Title: Sus scrofa YLPM1 (YLP motif containing 1)

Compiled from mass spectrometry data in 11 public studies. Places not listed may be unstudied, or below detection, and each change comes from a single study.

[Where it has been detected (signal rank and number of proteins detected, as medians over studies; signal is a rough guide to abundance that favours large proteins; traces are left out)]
granulosa cells — #800 of 3700 (2 studies, 740 to 870)
endometrium — #1500 of 5100 (1 study)
anterior pituitary cells — #1900 of 6400 (1 study)
ileum — #1600 of 3300 (1 study)
pancreatic ductal organoids — #2900 of 8300 (1 study)
pancreas — #2800 of 6500 (2 studies, 2300 to 3400)
jejunum — #2100 of 3500 (1 study)
right ventricle — #2900 of 5000 (1 study)
left ventricle — #2900 of 5000 (1 study)
left atrium — #3100 of 5200 (1 study)
right atrium — #3100 of 5200 (1 study)
lung — #3800 of 6100 (1 study)
liver — #3900 of 5600 (1 study)